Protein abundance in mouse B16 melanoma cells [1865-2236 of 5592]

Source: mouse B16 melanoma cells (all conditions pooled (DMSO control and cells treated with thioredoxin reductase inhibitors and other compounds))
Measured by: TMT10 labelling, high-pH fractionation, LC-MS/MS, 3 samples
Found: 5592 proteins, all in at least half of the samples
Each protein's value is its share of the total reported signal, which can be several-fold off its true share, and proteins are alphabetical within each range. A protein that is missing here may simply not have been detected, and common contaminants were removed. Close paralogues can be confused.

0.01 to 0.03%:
Acot9 – Acyl-coenzyme A thioesterase 9, mitochondrial
Acsf3 – Malonate--CoA ligase ACSF3, mitochondrial
Acsl4 – Long-chain-fatty-acid--CoA ligase 4
Actr10 – Actin-related protein 10
Adh7 – All-trans-retinol dehydrogenase [NAD(+)] ADH7
Adpgk – ADP-dependent glucokinase
Afg2a – ATPase family gene 2 protein homolog A
Afg3l1 – Mitochondrial inner membrane m-AAA protease component AFG3L1
Agpat3 – 1-acyl-sn-glycerol-3-phosphate acyltransferase gamma
Ahctf1 – Protein ELYS
Aip – AH receptor-interacting protein
Akap8 – A-kinase anchor protein 8
Akr1b8 – Aldose reductase-related protein 2
Akr1c13 – Aldo-keto reductase family 1 member C13
Akr1e2 – 1,5-anhydro-D-fructose reductase
Alad – Delta-aminolevulinic acid dehydratase
Aldh3a2 – Aldehyde dehydrogenase family 3 member A2
Aldh6a1 – Methylmalonate-semialdehyde/malonate-semialdehyde dehydrogenase [acylating], mitochondrial
Alg5 – Dolichyl-phosphate beta-glucosyltransferase
Als2 – Alsin
Ank2 – Ankyrin 2, brain
Anp32b – Acidic leucine-rich nuclear phosphoprotein 32 family member B
Ap3m1 – AP-3 complex subunit mu-1
Apip – Methylthioribulose-1-phosphate dehydratase
Arfgap3 – ADP-ribosylation factor GTPase-activating protein 3
Arglu1 – Arginine and glutamate-rich protein 1
Arhgap35 – Rho GTPase-activating protein 35
Arhgap5 – Rho GTPase-activating protein 5
Arid1a – AT-rich interactive domain-containing protein 1A
Arih1 – E3 ubiquitin-protein ligase ARIH1
Arl2 – ADP-ribosylation factor-like protein 2
Armc8 – Armadillo repeat-containing protein 8
Arpc5l – Actin-related protein 2/3 complex subunit 5-like protein
Arpp19 – cAMP-regulated phosphoprotein 19
Ash2l – Set1/Ash2 histone methyltransferase complex subunit ASH2
Atad2 – ATPase family AAA domain-containing protein 2
Atg3 – Ubiquitin-like-conjugating enzyme ATG3
Atl2 – Atlastin-2
Atp9a – Probable phospholipid-transporting ATPase IIA
Baiap2l1 – BAR/IMD domain-containing adapter protein 2-like 1
Banf1 – Barrier-to-autointegration factor
Bax – Apoptosis regulator BAX
Bccip – BRCA2 and CDKN1A-interacting protein
Bcl2l13 – Bcl-2-like protein 13
Blvrb – Flavin reductase (NADPH)
Brox – BRO1 domain-containing protein BROX
Btaf1 – B-TFIID TATA-box binding protein associated factor 1
Bysl – Bystin
Camk1 – Calcium/calmodulin-dependent protein kinase type 1
Capns1 – Calpain small subunit 1
Capza1 – F-actin-capping protein subunit alpha-1
Cbr4 – 3-oxoacyl-[acyl-carrier-protein] reductase
Cbx1 – Chromobox protein homolog 1
Cbx3 – Chromobox protein homolog 3
Ccdc124 – Coiled-coil domain-containing protein 124
Cd44 – CD44 antigen
Celf1 – CUGBP Elav-like family member 1
Celf2 – CUGBP Elav-like family member 2
Cep131 – Centrosomal protein of 131 kDa
Cers2 – Ceramide synthase 2
Chmp1a – Charged multivesicular body protein 1a
Chmp1b1 – Charged multivesicular body protein 1B1
Clpp – ATP-dependent Clp protease proteolytic subunit, mitochondrial
Cnot2 – CCR4-NOT transcription complex subunit 2
Coa3 – Cytochrome c oxidase assembly factor 3 homolog, mitochondrial
Coasy – Bifunctional coenzyme A synthase
Cog3 – Conserved oligomeric Golgi complex subunit 3
Commd10 – COMM domain-containing protein 10
Cpox – Oxygen-dependent coproporphyrinogen-III oxidase, mitochondrial
Cpsf2 – Cleavage and polyadenylation specificity factor subunit 2
Cpsf3 – Cleavage and polyadenylation specificity factor subunit 3
Creld1 – Protein disulfide isomerase Creld1
Crkl – Crk-like protein
Cryzl1 – Quinone oxidoreductase-like protein 1
Csnk1a1 – Casein kinase I isoform alpha
Ctbp2 – C-terminal-binding protein 2
Ctc1 – CST complex subunit CTC1
Cux1 – Homeobox protein cut-like 1
Cyfip2 – Cytoplasmic FMR1-interacting protein 2
Cyp2j6 – Cytochrome P450 2J6
Dap3 – Small ribosomal subunit protein mS29
Dcaf8 – DDB1- and CUL4-associated factor 8
Dclk1 – Serine/threonine-protein kinase DCLK1
Dcxr – L-xylulose reductase
Ddx20 – Probable ATP-dependent RNA helicase DDX20
Ddx41 – Probable ATP-dependent RNA helicase DDX41
Dennd10 – DENN domain-containing protein 10
Dera – Deoxyribose-phosphate aldolase
Dhrs7 – Dehydrogenase/reductase SDR family member 7
Dhx38 – Pre-mRNA-splicing factor ATP-dependent RNA helicase PRP16
Dnaaf10 – Dynein axonemal assembly factor 10
Dnaja3 – DnaJ homolog subfamily A member 3, mitochondrial
Dnajb4 – DnaJ homolog subfamily B member 4
Dnajc1 – DnaJ homolog subfamily C member 1
Dnpep – Aspartyl aminopeptidase
Dock1 – Dedicator of cytokinesis protein 1
Dstyk – Dual serine/threonine and tyrosine protein kinase
Dynll1 – Dynein light chain 1, cytoplasmic
Echdc1 – Ethylmalonyl-CoA decarboxylase
Eif1 – Eukaryotic translation initiation factor 1
Eif1a – Eukaryotic translation initiation factor 1A
Eif2b5 – Translation initiation factor eIF2B subunit epsilon
Elmo2 – Engulfment and cell motility protein 2
Elmod2 – ELMO domain-containing protein 2
Elp3 – Elongator complex protein 3
Elp4 – Elongator complex protein 4
Emb – Embigin
Emd – Emerin
Epb41 – Protein 4.1
Esyt2 – Extended synaptotagmin-2
Exoc7 – Exocyst complex component 7
Exoc8 – Exocyst complex component 8
Exosc7 – Exosome complex exonuclease RRP42
Faf1 – FAS-associated factor 1
Fam3c – Protein FAM3C
Fam98b – Protein FAM98B
Farp1 – FERM, ARHGEF and pleckstrin domain-containing protein 1
Fdxr – NADPH:adrenodoxin oxidoreductase, mitochondrial
Fip1l1 – Pre-mRNA 3'-end-processing factor FIP1
Fnta – Protein farnesyltransferase/geranylgeranyltransferase type-1 subunit alpha
Frg1 – Protein FRG1
Fyttd1 – UAP56-interacting factor
G3bp2 – Ras GTPase-activating protein-binding protein 2
Gak – Cyclin-G-associated kinase
Gar1 – H/ACA ribonucleoprotein complex subunit 1
Gatd3 – Glutamine amidotransferase-like class 1 domain-containing protein 3, mitochondrial
Ggh – Gamma-glutamyl hydrolase
Gmfb – Glia maturation factor beta
Gmppb – Mannose-1-phosphate guanylyltransferase catalytic subunit beta
Gmpr – GMP reductase 1
Gmpr2 – GMP reductase 2
Gpkow – G-patch domain and KOW motifs-containing protein
Gpx4 – Phospholipid hydroperoxide glutathione peroxidase GPX4
Grn – Progranulin
Grwd1 – Glutamate-rich WD repeat-containing protein 1
Gstz1 – Maleylacetoacetate isomerase
Gtf2e2 – General transcription factor IIE subunit 2
Gtf2f1 – General transcription factor IIF subunit 1
Gtf2f2 – General transcription factor IIF subunit 2
Gulp1 – PTB domain-containing engulfment adapter protein 1
H1-2 – Histone H1.2
Hacd3 – Very-long-chain (3R)-3-hydroxyacyl-CoA dehydratase 3
Hat1 – Histone acetyltransferase type B catalytic subunit
Herc4 – Probable E3 ubiquitin-protein ligase HERC4
Hgsnat – Heparan-alpha-glucosaminide N-acetyltransferase
Hmga1 – High mobility group protein HMG-I/HMG-Y
Htra2 – Serine protease HTRA2, mitochondrial
Idh3g – Isocitrate dehydrogenase [NAD] subunit gamma 1, mitochondrial
Ints3 – Integrator complex subunit 3
Ints4 – Integrator complex subunit 4
Iqsec1 – IQ motif and SEC7 domain-containing protein 1
Itga4 – Integrin alpha-4
Kif3b – Kinesin-like protein KIF3B
Kifc5b – Kinesin-like protein
Klc2 – Kinesin light chain 2
Kyat3 – Kynurenine--oxoglutarate transaminase 3
Lactb2 – Endoribonuclease LACTB2
Lancl2 – LanC-like protein 2
Larp4b – La-related protein 4B
Larp7 – La-related protein 7
Lemd2 – LEM domain-containing protein 2
Lrrfip2 – Leucine-rich repeat flightless-interacting protein 2
Magt1 – Dolichyl-diphosphooligosaccharide--protein glycosyltransferase subunit MAGT1
Maip1 – m-AAA protease-interacting protein 1, mitochondrial
Man2b2 – Epididymis-specific alpha-mannosidase
Map2k2 – Dual specificity mitogen-activated protein kinase kinase 2
Mapk14 – Mitogen-activated protein kinase 14
Mapk9 – Mitogen-activated protein kinase 9
Mapkapk2 – MAP kinase-activated protein kinase 2
Mccc2 – Methylcrotonoyl-CoA carboxylase beta chain, mitochondrial
Mcmbp – Mini-chromosome maintenance complex-binding protein
Mcts1 – Malignant T-cell-amplified sequence 1
Mdc1 – Mediator of DNA damage checkpoint protein 1
Memo1 – Protein MEMO1
Mien1 – Migration and invasion enhancer 1
Mov10 – Putative helicase MOV-10
Mpc2 – Mitochondrial pyruvate carrier 2
Mpi – Mannose-6-phosphate isomerase
Mre11 – Double-strand break repair protein MRE11
Mrpl1 – Large ribosomal subunit protein uL1m
Mrpl13 – Large ribosomal subunit protein uL13m
Mrps15 – Small ribosomal subunit protein uS15m
Mrps26 – Small ribosomal subunit protein mS26
Mrps27 – Small ribosomal subunit protein mS27
Mt2 – Metallothionein-2
Mtco2 – Cytochrome c oxidase subunit 2
Mtmr10 – Myotubularin-related protein 10
Myo1e – Unconventional myosin-Ie
Naa10 – N-alpha-acetyltransferase 10
Naca – Nascent polypeptide-associated complex subunit alpha, muscle-specific form
Nagk – N-acetyl-D-glucosamine kinase
Naxd – ATP-dependent (S)-NAD(P)H-hydrate dehydratase
Ncam1 – Neural cell adhesion molecule 1
Ndc1 – Nucleoporin NDC1
Ndufa8 – NADH dehydrogenase [ubiquinone] 1 alpha subcomplex subunit 8
Ndufaf2 – NADH dehydrogenase [ubiquinone] 1 alpha subcomplex assembly factor 2
Ndufb10 – NADH dehydrogenase [ubiquinone] 1 beta subcomplex subunit 10
Ndufs3 – NADH dehydrogenase [ubiquinone] iron-sulfur protein 3, mitochondrial
Nfs1 – Cysteine desulfurase
Nipsnap1 – Protein NipSnap homolog 1
Nipsnap2 – Protein NipSnap homolog 2
Nipsnap3b – Protein NipSnap homolog 3B
Nit1 – Deaminated glutathione amidase
Nle1 – Notchless protein homolog 1
Nln – Neurolysin, mitochondrial
Nmral1 – NmrA-like family domain-containing protein 1
Noc3l – Nucleolar complex protein 3 homolog
Nras – GTPase NRas
Nsdhl – Sterol-4-alpha-carboxylate 3-dehydrogenase, decarboxylating
Nt5c – 5'(3')-deoxyribonucleotidase, cytosolic type
Nudcd2 – NudC domain-containing protein 2
Nudt21 – Cleavage and polyadenylation specificity factor subunit 5
Nudt9 – ADP-ribose pyrophosphatase, mitochondrial
Nup188 – Nucleoporin NUP188
Nup62 – Nuclear pore glycoprotein p62
Nup85 – Nuclear pore complex protein Nup85
Nutf2 – Nuclear transport factor 2
Os9 – Protein OS-9
Osbpl9 – Oxysterol-binding protein-related protein 9
Osgep – tRNA N6-adenosine threonylcarbamoyltransferase
Otulin – Ubiquitin thioesterase otulin
P4ha2 – Prolyl 4-hydroxylase subunit alpha-2
Pabpn1 – Polyadenylate-binding protein 2
Parva – Alpha-parvin
Pccb – Propionyl-CoA carboxylase beta chain, mitochondrial
Pcmt1 – Protein-L-isoaspartate(D-aspartate) O-methyltransferase
Pcnp – PEST proteolytic signal-containing nuclear protein
Pcyt1a – Choline-phosphate cytidylyltransferase A
Pcyt2 – Ethanolamine-phosphate cytidylyltransferase
Pdcd10 – Programmed cell death protein 10
Pdcd5 – Programmed cell death protein 5
Pdhx – Pyruvate dehydrogenase protein X component, mitochondrial
Pgp – Glycerol-3-phosphate phosphatase
Pgrmc1 – Membrane-associated progesterone receptor component 1
Phf3 – PHD finger protein 3
Pi4k2a – Phosphatidylinositol 4-kinase type 2-alpha
Pik3c3 – Phosphatidylinositol 3-kinase catalytic subunit type 3
Pin4 – Peptidyl-prolyl cis-trans isomerase NIMA-interacting 4
Plekha5 – Pleckstrin homology domain containing, family A member 5
Plgrkt – Plasminogen receptor (KT)
Poglut1 – Protein O-glucosyltransferase 1
Pogz – Pogo transposable element with ZNF domain
Pola1 – DNA polymerase alpha catalytic subunit
Polb – DNA polymerase beta
Ppig – Peptidyl-prolyl cis-trans isomerase G
Ppih – Peptidyl-prolyl cis-trans isomerase H
Ppil4 – Peptidyl-prolyl cis-trans isomerase-like 4
Ppm1b – Protein phosphatase 1B
Ppm1f – Protein phosphatase 1F
Ppp1r10 – Serine/threonine-protein phosphatase 1 regulatory subunit 10
Ppp2r1b – Serine/threonine-protein phosphatase 2A 65 kDa regulatory subunit A beta isoform
Ppp4r2 – Protein phosphatase 4, regulatory subunit 2
Ppp6r1 – Serine/threonine-protein phosphatase 6 regulatory subunit 1
Prcp – Lysosomal Pro-X carboxypeptidase
Preb – Guanine nucleotide-exchange factor SEC12
Prim1 – DNA primase small subunit
Prkar2a – cAMP-dependent protein kinase type II-alpha regulatory subunit
Prkar2b – cAMP-dependent protein kinase type II-beta regulatory subunit
Prrc1 – Protein PRRC1
Prxl2a – Peroxiredoxin-like 2A
Psmd9 – 26S proteasome non-ATPase regulatory subunit 9
Psme2 – Proteasome activator complex subunit 2
Psmg1 – Proteasome assembly chaperone 1
Pspc1 – Paraspeckle component 1
Ptk2 – Focal adhesion kinase 1
Ptpa – Serine/threonine-protein phosphatase 2A activator
Pus10 – tRNA pseudouridine synthase Pus10
Pwp2 – Periodic tryptophan protein 2 homolog
Pxn – Paxillin
Pycr3 – Pyrroline-5-carboxylate reductase 3
Rab1b – Ras-related protein Rab-1B
Rab23 – Ras-related protein Rab-23
Rabgef1 – Rab5 GDP/GTP exchange factor
Rabggta – Geranylgeranyl transferase type-2 subunit alpha
Rabl6 – Rab-like protein 6
Rasa1 – Ras GTPase-activating protein 1
Raver1 – Ribonucleoprotein PTB-binding 1
Rbbp4 – Histone-binding protein RBBP4
Rbm15 – RNA-binding protein 15
Rbm27 – RNA-binding protein 27
Rbms1 – RNA binding motif, single stranded interacting protein 1
Rfc1 – Replication factor C subunit 1
Rfc4 – Replication factor C subunit 4
Rint1 – RAD50-interacting protein 1
Riok1 – Serine/threonine-protein kinase RIO1
Rnf114 – E3 ubiquitin-protein ligase RNF114
Rpl38 – Large ribosomal subunit protein eL38
Rprd1b – Regulation of nuclear pre-mRNA domain-containing protein 1B
Rps14 – Small ribosomal subunit protein uS11
Rps26 – Small ribosomal subunit protein eS26
Rps28 – Small ribosomal subunit protein eS28
Rraga/Rragb – Ras-related GTP-binding protein A
RtcA – RNA 3'-terminal phosphate cyclase
S100a11 – Protein S100-A11
Scaf11 – SR-related CTD-associated factor 11
Scamp1 – Secretory carrier-associated membrane protein 1
Sccpdh – Saccharopine dehydrogenase-like oxidoreductase
Sdad1 – Protein SDA1 homolog
Sec24a – Protein transport protein Sec24A
Sec24b – SEC24 homolog B, COPII coat complex component
Sec61b – Protein transport protein Sec61 subunit beta
Seh1l – Nucleoporin SEH1
Selenof – Selenoprotein F
Sh3bgrl – Adapter Sh3bgrl
Slc12a4 – Solute carrier family 12 member 4
Slc1a5 – Neutral amino acid transporter B(0)
Slc38a1 – Sodium-coupled neutral amino acid symporter 1
Slc7a5 – Large neutral amino acids transporter small subunit 1
Slmap – Sarcolemmal membrane-associated protein
Smarcad1 – SWI/SNF-related matrix-associated actin-dependent regulator of chromatin subfamily A containing DEAD/H box 1
Smpd4 – Sphingomyelin phosphodiesterase 4
Sms – Spermine synthase
Snrpc – U1 small nuclear ribonucleoprotein C
Sntb2 – Beta-2-syntrophin
Snu13 – NHP2-like protein 1
Snx3 – Sorting nexin-3
Snx4 – Sorting nexin-4
Sorbs1 – Sorbin and SH3 domain containing 1
Sorbs3 – Vinexin
Sparc – SPARC
Spcs3 – Signal peptidase complex subunit 3
Specc1 – Cytospin-B
Spg21 – Maspardin
Src – Proto-oncogene tyrosine-protein kinase Src
Srp19 – Signal recognition particle 19 kDa protein
Srrm1 – Serine/arginine repetitive matrix protein 1
Stat5b – Signal transducer and activator of transcription 5B
Stat6 – Signal transducer and transcription activator 6
Stau1 – Double-stranded RNA-binding protein Staufen homolog 1
Stk10 – Serine/threonine-protein kinase 10
Stn1 – CST complex subunit STN1
Stx5 – Syntaxin-5
Stx8 – Syntaxin-8
Stxbp1 – Syntaxin-binding protein 1
Sugp1 – SURP and G-patch domain-containing protein 1
Sumf2 – Inactive C-alpha-formylglycine-generating enzyme 2
Tbcc – Tubulin-specific chaperone C
Tbrg4 – FAST kinase domain-containing protein 4
Thoc1 – THO complex subunit 1
Tm9sf2 – Transmembrane 9 superfamily member 2
Tmod3 – Tropomodulin-3
Tmx3 – Protein disulfide-isomerase TMX3
Tpm4 – Tropomyosin alpha-4 chain
Tpp1 – Tripeptidyl-peptidase 1
Tra2b – Transformer-2 protein homolog beta
Trappc11 – Trafficking protein particle complex subunit 11
Trappc4 – Trafficking protein particle complex subunit 4
Trip13 – Pachytene checkpoint protein 2 homolog
Trmt2a – tRNA (uracil-5-)-methyltransferase homolog A
Ttc39b – Tetratricopeptide repeat protein 39B
Tubb3 – Tubulin beta-3 chain
Tubgcp3 – Gamma-tubulin complex component 3
Tulp3 – Tubby-related protein 3
Txnl1 – Thioredoxin-like protein 1
Tyr – Tyrosinase
Ube2h – Ubiquitin-conjugating enzyme E2 H
Ube2q1 – Ubiquitin-conjugating enzyme E2 Q1
Ubr5 – E3 ubiquitin-protein ligase UBR5
Utp4 – U3 small nucleolar RNA-associated protein 4 homolog
Vps26b – Vacuolar protein sorting-associated protein 26B
Vps28 – Vacuolar protein sorting-associated protein 28 homolog
Vps33a – Vacuolar protein sorting-associated protein 33A
Vps52 – Vacuolar protein sorting-associated protein 52 homolog
Vta1 – Vacuolar protein sorting-associated protein VTA1 homolog
Wdr3 – WD repeat-containing protein 3
Wdr82 – WD repeat-containing protein 82
Wipi2 – WD repeat domain phosphoinositide-interacting protein 2
Xrcc1 – DNA repair protein XRCC1
Yap1 – Transcriptional coactivator YAP1
Znf207 – BUB3-interacting and GLEBS motif-containing protein ZNF207
Zng1 – Zinc-regulated GTPase metalloprotein activator 1
Zzef1 – Zinc finger ZZ-type and EF-hand domain-containing protein 1